# LOC123129019, RanBD1 domain-containing protein in Triticum aestivum

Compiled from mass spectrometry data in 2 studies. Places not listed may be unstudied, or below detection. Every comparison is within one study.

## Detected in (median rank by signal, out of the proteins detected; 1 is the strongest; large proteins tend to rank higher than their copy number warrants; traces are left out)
  root; rank 360 of 6100 (1 study)
  wheat flour; rank 270 of 1900 (1 study)
  sourdough (microbial community with Triticum aestivum); rank 620 of 2500 (1 study)